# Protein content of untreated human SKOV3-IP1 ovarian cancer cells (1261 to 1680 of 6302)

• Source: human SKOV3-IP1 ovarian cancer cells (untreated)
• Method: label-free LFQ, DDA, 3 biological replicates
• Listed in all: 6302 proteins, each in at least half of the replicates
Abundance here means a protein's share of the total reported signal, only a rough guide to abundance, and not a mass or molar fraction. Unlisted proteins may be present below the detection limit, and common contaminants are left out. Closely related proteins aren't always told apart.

symbol,share (ppm)
COPZ1,120
DIDO1,120
SYNE2,120
CPPED1,120
UBAP2,120
RBM25,120
DHFR,120
NOP2,120
PEA15,120
QKI,120
CLPX,120
ERO1A,120
ERP44,120
RFC2,120
LUC7L2/FMC1,120
ANKHD1,120
AK4,120
RAP1GDS1,120
DDX23,120
EMC1,120
SEC22B,120
COPS5,120
PTMS,120
ACTR1A,120
SEC63,120
TPD52L1,120
ARHGAP29,120
SPATS2L,120
TIMM50,120
CUL3,120
ACOT9,120
RBM4,120
FHL2,120
ABCD3,120
STRBP,120
PPP1R9A,120
SNX9,120
RAB3GAP1,120
UACA,120
NCAPH,120
RPAP3,120
SDF4,110
DPP9,110
CSNK2A2,110
PLS1,110
CHMP5,110
ARMT1,110
TUBB3,110
XPO5,110
PTPN1,110
NHERF1,110
ENSA,110
MTHFD1L,110
POLR2B,110
CORO1B,110
BLVRA,110
GLG1,110
EIF4E,110
MTAP,110
SDHB,110
METAP2,110
RHOG,110
ETHE1,110
GPX4,110
CRYZ,110
BZW2,110
PSMG1,110
CKB,110
EPS15L1,110
CHTOP,110
PABPN1,110
TMEM263,110
TCERG1,110
OGDH,110
TWF2,110
FTSJ3,110
ZNF207,110
GBE1,110
ACP1,110
SUPT5H,110
ATP2B4,110
NDRG3,110
LSM2,110
RAB21,110
NUP107,110
VBP1,110
RAB3GAP2,110
RSU1,110
FTH1,110
HKDC1,110
MCTS1,110
MAT2B,110
SGPL1,110
PPA2,110
OCIAD1,110
BIN1,110
AP1G1,110
ZNF638,110
CELF1,110
NUCB2,110
MT-CO2,110
PIR,110
ME1,110
FAM3C,110
HMOX2,110
RPS29,110
MYO1D,110
PDLIM1,110
MPRIP,110
DYNC1LI1,110
HDGFL2,110
GIPC1,110
TMED9,110
ASAH1,110
MYO5A,110
PPP2R2A,110
PLCG1,110
PFKM,100
LMF1,100
SRRM1,100
POMP,100
GMDS,100
BTF3L4,100
GLE1,100
PREP,100
RBBP4,100
PXN,100
KIF4A,100
IDH3B,100
COX6C,100
OSBP,100
NHLRC2,100
CDC73,100
CDK11B,100
RAB11FIP1,100
CARM1,100
TRMT112,100
UNC13D,100
SEPTIN8,100
POLR2A,100
STT3A,100
UBA2,100
PLXNA1,100
POLR2E,100
LSM6,100
SCYL2,100
GSS,100
ATP6V1B2,100
CAVIN2,100
ADRM1,100
CAVIN3,100
MOV10,100
SCYL1,100
CHP1,100
EHD2,100
GDI1,100
UTRN,100
AP2A2,100
C1QBP,100
ITGB6,100
ADAM10,100
LMAN2,100
SQSTM1,100
DLG1,100
DYNLT1,100
NUP205,100
SMARCC2,100
CD70,100
ABI1,100
MESD,99
SNRPG/SNRPGP15,99
HMGN2,99
PPP1R7,99
TBC1D15,99
PGM2,99
SART1,98
ZC3H15,98
GNA11,98
SKIC8,98
BOLA2,98
DYNC1LI2,98
POR,98
MLEC,98
HBS1L,98
TRIP12,98
DBNL,97
ATP13A1,97
COPS6,97
SNX6,97
ANLN,97
PRPF3,97
KRR1,97
ATXN10,97
MAGED2,96
SBDS,96
ZC3HAV1,96
PSPC1,96
TXNDC17,96
LBR,96
NENF,96
RAB13,95
GOT1,95
NIT2,95
ZC3H14,95
MARCKS,95
SPEN,95
HSPG2,95
ALDH3A2,95
ARPC1A,95
ASS1,95
CLTB,95
XRN1,94
NUP160,94
ANKLE2,94
IST1,94
IDH3A,94
CUL2,94
ATXN2,94
CBR3,94
PRRC2A,94
PLRG1,94
AHCTF1,94
HSBP1,93
NES,93
UTP14A,93
ABHD14B,93
SUPT6H,93
RPA2,93
NDUFS3,93
ITCH,93
ECI2,93
TBL3,93
RRAS2,93
EPB41L1,93
PPID,92
MRPL38,92
RRS1,92
CLUH,92
VAMP3,92
LIG1,92
SMG1,92
NDUFA9,92
CTH,92
ANP32E,92
PDS5B,91
GMFB,91
PSMD9,91
NCAPG,91
EPS15,91
ADNP,91
HELLS,90
SNX5,90
TOP2B,90
CBX1,90
GTF2F1,90
MOGS,90
HIP1R,90
RO60,90
ROCK2,90
AP3S1,90
IGF2BP3,90
AIP,90
SLTM,90
GFUS,89
RAB35,89
CD47,89
SAMHD1,89
ATP1B1,89
SAP18,89
ILKAP,89
NAA10,89
SSR1,89
NIFK,89
ELP1,88
LAMB1,88
HADH,88
FKBP8,88
USP10,88
TUBG1/TUBG2,88
ABCF2,88
TIPRL,88
ADA,88
SF3A2,88
CMBL,88
PYM1,88
LIG3,88
TBCD,88
SLC16A1,88
FECH,87
FAH,87
ABCC1,87
KIF13B,87
ACAD9,87
RAD50,87
DNAJB11,86
LZIC,86
PRKAR2A,86
SF3B4,86
RALB,86
DLAT,86
ATP5F1D,86
NCLN,86
TRIP10,86
GPKOW,86
RAD23A,85
NDUFAB1,85
ITPR3,85
PADI1,85
PRPF31,85
DIP2B,85
STIM1,85
YLPM1,85
CPOX,85
SCCPDH,85
RECQL,85
PAFAH1B3,85
RPL7L1,85
ASPSCR1,85
BICD2,84
NOLC1,84
NUMB,84
GALE,84
LYPLA1,84
TACC1,84
NAPA,84
CD59,84
COQ6,84
ENAH,84
SRPRA,84
PAPSS1,83
IMPA1,83
ATP6V1C1,83
OAS3,83
DUSP3,83
TSFM,83
LAMP1,83
AP3M1,83
PPCS,83
NAA25,82
HINT2,82
PSMD10,82
SAMM50,82
PRKAG1,82
SMAP,82
TSG101,82
EXOSC10,82
NQO2,82
CTBP2,82
METAP1,82
PAPOLA,81
RFC5,81
PLXNB2,81
MAP7D1,81
TJP2,81
CIP2A,81
ACOT1/ACOT2,81
GTF2F2,81
XPO7,81
GALNT2,81
TMX3,81
LIN7C,81
WDR43,81
RAB18,81
GTF3C4,81
NAE1,80
MAD2L1,80
GRSF1,80
UBE2K,80
AGL,80
PAX8,80
UTP20,80
FLYWCH2,80
CDK12,80
UCHL5,80
SLC25A22,80
QTRT2,80
PSMB8,79
ASRGL1,79
EIF2B2,79
AK1,79
RNASET2,79
COPS3,79
ARHGAP17,78
F8W031,78
NFKB2,78
COASY,78
WDR82,77
SF3B5,77
ARFGAP1,77
TKFC,77
CHMP3,77
LARP4,77
KPNA4,77
IMUP,77
SLC25A11,77
ATG3,77
TPX2,77
RPF2,76
SEC13,76
PSMF1,76
TUBGCP2,76
PRKACA,76
RHEB,76
GPX1,76
ITGB5,76
CEBPZ,76
PIN1,76
GATAD2A,76
PTRHD1,76
DAP3,76
NOC2L,76
CLASP1,76
KDM3B,76
ECE1,76
TUBA4A,75
MTHFD2,75
ATP5IF1,75
DOCK7,75
LGALS3BP,75
PSMG2,75